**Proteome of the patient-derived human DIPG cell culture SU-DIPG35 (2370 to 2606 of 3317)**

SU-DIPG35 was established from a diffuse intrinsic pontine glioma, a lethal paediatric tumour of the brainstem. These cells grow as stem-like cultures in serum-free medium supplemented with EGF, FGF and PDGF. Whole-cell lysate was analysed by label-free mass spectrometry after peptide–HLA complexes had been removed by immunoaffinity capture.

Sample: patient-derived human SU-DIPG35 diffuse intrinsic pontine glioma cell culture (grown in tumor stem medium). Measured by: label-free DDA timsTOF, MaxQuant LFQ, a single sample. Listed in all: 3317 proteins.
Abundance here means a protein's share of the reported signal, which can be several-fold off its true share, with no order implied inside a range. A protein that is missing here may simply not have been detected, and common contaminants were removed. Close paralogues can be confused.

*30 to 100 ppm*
Active breakpoint cluster region-related protein (ABR) [Q12979]
Acetyl-CoA carboxylase 1 (ACACA) [Q13085]
Acylphosphatase-1 (ACYP1) [P07311]
Adenylosuccinate synthetase isozyme 2 (ADSS2) [P30520]
AMP deaminase 2 (AMPD2) [Q01433]
Ankyrin-2 (ANK2) [Q01484]
Annexin A7 (ANXA7) [P20073]
DCC-interacting protein 13-beta (APPL2) [Q8NEU8]
ADP-ribosylation factor GTPase-activating protein 2 (ARFGAP2) [Q8N6H7]
Atlastin-1 (ATL1) [Q8WXF7]
Plasma membrane calcium-transporting ATPase 1 (ATP2B1) [P20020]
ATP synthase subunit epsilon-like protein, mitochondrial (ATP5F1EP2/ATP5F1E) [Q5VTU8]
V-type proton ATPase 116 kDa subunit a 2 (ATP6V0A2) [Q9Y487]
V-type proton ATPase subunit D (ATP6V1D) [Q9Y5K8]
V-type proton ATPase subunit H (ATP6V1H) [Q9UI12]
Beta-1,3-glucosyltransferase (B3GLCT) [Q6Y288]
Basal cell adhesion molecule (BCAM) [P50895]
Branched-chain alpha-ketoacid dehydrogenase kinase (BCKDK) [O14874]
Bcl-2-like protein 13 (BCL2L13) [Q9BXK5]
D-beta-hydroxybutyrate dehydrogenase, mitochondrial (BDH1) [Q02338]
Polycomb complex protein BMI-1 (BMI1) [P35226]
Ribosome biogenesis protein BMS1 homolog (BMS1) [Q14692]
Ribosome biogenesis protein BRX1 homolog (BRIX1) [Q8TDN6]
Ester hydrolase C11orf54 (C11orf54) [Q9H0W9]
UPF0598 protein C8orf82 (C8orf82) [Q6P1X6]
Calpain-5 (CAPN5) [O15484]
Probable cysteine--tRNA ligase, mitochondrial (CARS2) [Q9HA77]
Calpastatin (CAST) [P20810]
E3 ubiquitin-protein ligase CBL (CBL) [P22681]
Mitochondrial potassium channel (CCDC51) [Q96ER9]
Cyclin-dependent kinase 2-associated protein 1 (CDK2AP1) [O14519]
Chloride intracellular channel protein 4 (CLIC4) [Q9Y696]
Clathrin interactor 1 (CLINT1) [Q14677]
Carboxymethylenebutenolidase homolog (CMBL) [Q96DG6]
COP9 signalosome complex subunit 7a (COPS7A) [Q9UBW8]
Atypical kinase COQ8A, mitochondrial (COQ8A) [Q8NI60]
Coronin-1A (CORO1A) [P31146]
Cytochrome c oxidase subunit 7A2-like, mitochondrial (COX7A2L) [O14548]
Cleavage and polyadenylation specificity factor subunit 2 (CPSF2) [Q9P2I0]
Cyclic AMP-responsive element-binding protein 1 (CREB1) [P16220]
Cleavage stimulation factor subunit 1 (CSTF1) [Q05048]
DCN1-like protein 1 (DCUN1D1) [Q96GG9]
ATP-dependent RNA helicase DDX54 (DDX54) [Q8TDD1]
Dehydrogenase/reductase SDR family member 13 (DHRS13) [Q6UX07]
Protein diaphanous homolog 1 (DIAPH1) [O60610]
DnaJ homolog subfamily A member 3, mitochondrial (DNAJA3) [Q96EY1]
Dynamin-1 (DNM1) [Q05193]
Proteasome adapter and scaffold protein ECM29 (ECPAS) [Q5VYK3]
Evolutionarily conserved signaling intermediate in Toll pathway, mitochondrial (ECSIT) [Q9BQ95]
Enhancer of mRNA-decapping protein 3 (EDC3) [Q96F86]
Eukaryotic translation initiation factor 2D (EIF2D) [P41214]
ELAV-like protein 3 (ELAVL3) [Q14576]
ELMO domain-containing protein 2 (ELMOD2) [Q8IZ81]
Ephrin type-A receptor 5 (EPHA5) [P54756]
Erlin-1 (ERLIN1) [O75477]
Electron transfer flavoprotein-ubiquinone oxidoreductase, mitochondrial (ETFDH) [Q16134]
Exocyst complex component 1 (EXOC1) [Q9NV70]
Acyl-CoA 6-desaturase (FADS2) [O95864]
Protein FAM89A (FAM89A) [Q96GI7]
Peptidyl-prolyl cis-trans isomerase FKBP9 (FKBP9) [O95302]
Formin-like protein 2 (FMNL2) [Q96PY5]
Fragile X messenger ribonucleoprotein 1 (FMR1) [Q06787]
RNA-binding protein FXR2 (FXR2) [P51116]
Gamma-aminobutyric acid receptor-associated protein (GABARAP) [O95166]
GA-binding protein alpha chain (GABPA) [Q06546]
Galactocerebrosidase (GALC) [P54803]
1,4-alpha-glucan-branching enzyme (GBE1) [Q04446]
Ganglioside-induced differentiation-associated protein 1 (GDAP1) [Q8TB36]
ARF GTPase-activating protein GIT2 (GIT2) [Q14161]
Glycerol kinase (GK/GK3) [P32189]
Guanine nucleotide-binding protein subunit beta-4 (GNB4) [Q9HAV0]
Golgi membrane protein 1 (GOLM1) [Q8NBJ4]
Golgi SNAP receptor complex member 2 (GOSR2) [O14653]
Aspartate aminotransferase, cytoplasmic (GOT1) [P17174]
G patch domain-containing protein 8 (GPATCH8) [Q9UKJ3]
G-patch domain and KOW motifs-containing protein (GPKOW) [Q92917]
General transcription factor 3C polypeptide 5 (GTF3C5) [Q9Y5Q8]
Histidine--tRNA ligase, mitochondrial (HARS2) [P49590]
Haloacid dehalogenase-like hydrolase domain-containing protein 2 (HDHD2) [Q9H0R4]
Heme-binding protein 2 (HEBP2) [Q9Y5Z4]
High mobility group protein 20A (HMG20A) [Q9NP66]
3-keto-steroid reductase/17-beta-hydroxysteroid dehydrogenase 7 (HSD17B7) [P56937]
Hsp70-binding protein 1 (HSPBP1) [Q9NZL4]
Serine protease HTRA2, mitochondrial (HTRA2) [O43464]
Cation-independent mannose-6-phosphate receptor (IGF2R) [P11717]
Integrator complex subunit 11 (INTS11) [Q5TA45]
Integrator complex subunit 13 (INTS13) [Q9NVM9]
Integrator complex subunit 3 (INTS3) [Q68E01]
Integrator complex subunit 5 (INTS5) [Q6P9B9]
Importin-8 (IPO8) [O15397]
L-2-hydroxyglutarate dehydrogenase, mitochondrial (L2HGDH) [Q9H9P8]
Laminin subunit alpha-5 (LAMA5) [O15230]
La-related protein 4B (LARP4B) [Q92615]
Ribosomal biogenesis protein LAS1L (LAS1L) [Q9Y4W2]
Protein LSM14 homolog B (LSM14B) [Q9BX40]
Mannosyl-oligosaccharide 1,2-alpha-mannosidase IB (MAN1A2) [O60476]
Beta-mannosidase (MANBA) [O00462]
Amine oxidase [flavin-containing] B (MAOB) [P27338]
Dual specificity mitogen-activated protein kinase kinase 2 (MAP2K2) [P36507]
MAP kinase-activated protein kinase 3 (MAPKAPK3) [Q16644]
MARCKS-related protein (MARCKSL1) [P49006]
MAU2 chromatid cohesion factor homolog (MAU2) [Q9Y6X3]
Myc-associated zinc finger protein (MAZ) [P56270]
Muscleblind-like protein 1 (MBNL1) [Q9NR56]
Microfibrillar-associated protein 1 (MFAP1) [P55081]
Mitochondrial intermediate peptidase (MIPEP) [Q99797]
Mitochondrial pyruvate carrier 1 (MPC1) [Q9Y5U8]
DNA-3-methyladenine glycosylase (MPG) [P29372]
M-phase phosphoprotein 6 (MPHOSPH6) [Q99547]
Large ribosomal subunit protein uL14m (MRPL14) [Q6P1L8]
Large ribosomal subunit protein mL44 (MRPL44) [Q9H9J2]
Small ribosomal subunit protein uS14m (MRPS14) [O60783]
Small ribosomal subunit protein uS15m (MRPS15) [P82914]
Small ribosomal subunit protein bS18m (MRPS18C) [Q9Y3D5]
NADH-ubiquinone oxidoreductase chain 4 (MT-ND4) [P03905]
Serine/threonine-protein kinase mTOR (MTOR) [P42345]
N-alpha-acetyltransferase 50 (NAA50) [Q9GZZ1]
NBAS subunit of NRZ tethering complex (NBAS) [A2RRP1]
NADH dehydrogenase [ubiquinone] 1 alpha subcomplex assembly factor 3 (NDUFAF3) [Q9BU61]
Negative elongation factor C/D (NELFCD) [Q8IXH7]
NFU1 iron-sulfur cluster scaffold homolog, mitochondrial (NFU1) [Q9UMS0]
Neurolysin, mitochondrial (NLN) [Q9BYT8]
Polynucleotide 5'-hydroxyl-kinase NOL9 (NOL9) [Q5SY16]
NPC intracellular cholesterol transporter 1 (NPC1) [O15118]
Histone-lysine N-methyltransferase NSD2 (NSD2) [O96028]
Cytosolic Fe-S cluster assembly factor NUBP2 (NUBP2) [Q9Y5Y2]
Nucleoporin NUP188 (NUP188) [Q5SRE5]
Nucleoporin p58/p45 (NUP58) [Q9BVL2]
Nuclear pore glycoprotein p62 (NUP62) [P37198]
Nuclear pore complex protein Nup85 (NUP85) [Q9BW27]
Protein odr-4 homolog (ODR4) [Q5SWX8]
Protein O-GlcNAcase (OGA) [O60502]
Opioid growth factor receptor (OGFR) [Q9NZT2]
Origin recognition complex subunit 3 (ORC3) [Q9UBD5]
Paired box protein Pax-6 (PAX6) [P26367]
Lymphokine-activated killer T-cell-originated protein kinase (PBK) [Q96KB5]
Protocadherin gamma-C3 (PCDHGC3) [Q9UN70]
Pericentriolar material 1 protein (PCM1) [Q15154]
PDZ and LIM domain protein 1 (PDLIM1) [O00151]
Prefoldin subunit 4 (PFDN4) [Q9NQP4]
Phosphoacetylglucosamine mutase (PGM3) [O95394]
PHD finger-like domain-containing protein 5A (PHF5A) [Q7RTV0]
PHD finger protein 6 (PHF6) [Q8IWS0]
GPI ethanolamine phosphate transferase 3, catalytic subunit (PIGO) [Q8TEQ8]
Phosphatidylinositol 5-phosphate 4-kinase type-2 gamma (PIP4K2C) [Q8TBX8]
Type 1 phosphatidylinositol 4,5-bisphosphate 4-phosphatase (PIP4P1) [Q86T03]
Cytosolic phospholipase A2 (PLA2G4A) [P47712]
5'-3' exonuclease PLD3 (PLD3) [Q8IV08]
Myelin P2 protein (PMP2) [P02689]
Pyridoxine-5'-phosphate oxidase (PNPO) [Q9NVS9]
DNA-directed RNA polymerase II subunit RPB7 (POLR2G) [P62487]
Ribonucleases P/MRP protein subunit POP1 (POP1) [Q99575]
Periphilin-1 (PPHLN1) [Q8NEY8]
Protein phosphatase 1 regulatory subunit 14B (PPP1R14B) [Q96C90]
Serine/threonine-protein phosphatase 6 catalytic subunit (PPP6C) [O00743]
5'-AMP-activated protein kinase subunit gamma-1 (PRKAG1) [P54619]
cAMP-dependent protein kinase type II-beta regulatory subunit (PRKAR2B) [P31323]
Protein arginine N-methyltransferase 3 (PRMT3) [O60678]
Inactive tyrosine-protein kinase 7 (PTK7) [Q13308]
Prothymosin alpha (PTMA) [P06454]
Tyrosine-protein phosphatase non-receptor type 23 (PTPN23) [Q9H3S7]
Pumilio homolog 3 (PUM3) [Q15397]
Peroxisomal membrane protein 2 (PXMP2) [Q9NR77]
Ras-related protein Rab-7L1 (RAB29) [O14966]
Ras-related protein Rab-2B (RAB2B) [Q8WUD1]
Rab3 GTPase-activating protein non-catalytic subunit (RAB3GAP2) [Q9H2M9]
Retinoblastoma-binding protein 5 (RBBP5) [Q15291]
E3 ubiquitin-protein ligase RBX1 (RBX1) [P62877]
Transcription factor p65 (RELA) [Q04206]
Replication factor C subunit 4 (RFC4) [P35249]
Man(5)GlcNAc(2)-PP-dolichol translocation protein RFT1 (RFT1) [Q96AA3]
Ribonuclease T2 (RNASET2) [O00584]
E3 ubiquitin-protein ligase BRE1B (RNF40) [O75150]
Ribosome production factor 1 (RPF1) [Q9H9Y2]
Ribosomal protein eL42-like (RPL36AL/RPL36A) [Q969Q0]
RNA polymerase-associated protein RTF1 homolog (RTF1) [Q92541]
NAD(+) hydrolase SARM1 (SARM1) [Q6SZW1]
Stearoyl-CoA desaturase (SCD) [O00767]
Epimerase family protein SDR39U1 (SDR39U1) [Q9NRG7]
Serine dehydratase-like (SDSL) [Q96GA7]
Protein transport protein Sec24B (SEC24B) [O95487]
Septin-10 (SEPTIN10) [Q9P0V9]
Sigma non-opioid intracellular receptor 1 (SIGMAR1) [Q99720]
NAD-dependent protein deacetylase sirtuin-3, mitochondrial (SIRT3) [Q9NTG7]
Acetyl-coenzyme A transporter 1 (SLC33A1) [O00400]
Electrogenic sodium bicarbonate cotransporter 1 (SLC4A4) [Q9Y6R1]
Stromal membrane-associated protein 1 (SMAP1) [Q8IYB5]
Nonsense-mediated mRNA decay factor SMG9 (SMG9) [Q9H0W8]
Small integral membrane protein 20 (SMIM20) [Q8N5G0]
Sterol O-acyltransferase 1 (SOAT1) [P35610]
Serine palmitoyltransferase 1 (SPTLC1) [O15269]
S1 RNA-binding domain-containing protein 1 (SRBD1) [Q8N5C6]
Signal transducing adapter molecule 1 (STAM) [Q92783]
STAM-binding protein (STAMBP) [O95630]
Stromal interaction molecule 1 (STIM1) [Q13586]
Serine/threonine-protein kinase 24 (STK24) [Q9Y6E0]
STE20/SPS1-related proline-alanine-rich protein kinase (STK39) [Q9UEW8]
Transcription elongation factor SPT6 (SUPT6H) [Q7KZ85]
Translational activator of cytochrome c oxidase 1 (TACO1) [Q9BSH4]
TBC1 domain family member 10B (TBC1D10B) [Q4KMP7]
TBC1 domain family member 17 (TBC1D17) [Q9HA65]
Tubulin-specific chaperone D (TBCD) [Q9BTW9]
F-box-like/WD repeat-containing protein TBL1XR1 (TBL1XR1) [Q9BZK7]
Transcriptional enhancer factor TEF-1 (TEAD1/TEAD3) [P28347]
Testis-expressed protein 264 (TEX264) [Q9Y6I9]
THO complex subunit 3 (THOC3) [Q96J01]
Thimet oligopeptidase (THOP1) [P52888]
THUMP domain-containing protein 1 (THUMPD1) [Q9NXG2]
Mitochondrial import inner membrane translocase subunit Tim23 (TIMM23/TIMM23B) [O14925]
Translation machinery-associated protein 16 (TMA16) [Q96EY4]
Tropomodulin-3 (TMOD3) [Q9NYL9]
Protein O-mannosyl-transferase TMTC3 (TMTC3) [Q6ZXV5]
Transportin-2 (TNPO2) [O14787]
Transportin-3 (TNPO3) [Q9Y5L0]
Pachytene checkpoint protein 2 homolog (TRIP13) [Q15645]
tRNA (adenine(58)-N(1))-methyltransferase catalytic subunit TRMT61A (TRMT61A) [Q96FX7]
Dolichyl-diphosphooligosaccharide--protein glycosyltransferase subunit TUSC3 (TUSC3) [Q13454]
UDP-N-acetylhexosamine pyrophosphorylase-like protein 1 (UAP1L1) [Q3KQV9]
Ubiquitin-conjugating enzyme E2 variant 2 (UBE2V2) [Q15819]
E3 ubiquitin-protein ligase UHRF1 (UHRF1) [Q96T88]
Small subunit processome component 20 homolog (UTP20) [O75691]
Vinculin (VCL) [P18206]
Very low-density lipoprotein receptor (VLDLR) [P98155]
Vacuolar protein sorting-associated protein 11 homolog (VPS11) [Q9H270]
Vacuolar protein sorting-associated protein 26A (VPS26A) [O75436]
Vacuolar protein sorting-associated protein 26C (VPS26C) [O14972]
Exportin-7 (XPO7) [Q9UIA9]
Exportin-T (XPOT) [O43592]
Xyloside xylosyltransferase 1 (XXYLT1) [Q8NBI6]
Tyrosine--tRNA ligase, mitochondrial (YARS2) [Q9Y2Z4]
Protein YIPF5 (YIPF5) [Q969M3]
YTH domain-containing family protein 1 (YTHDF1) [Q9BYJ9]
YTH domain-containing family protein 2 (YTHDF2) [Q9Y5A9]
MYND-type zinc finger-containing chromatin reader ZMYND8 (ZMYND8) [Q9ULU4]
Zinc finger protein 384 (ZNF384) [Q8TF68]
Zinc finger protein 462 (ZNF462) [Q96JM2]
Zinc finger protein 787 (ZNF787) [Q6DD87]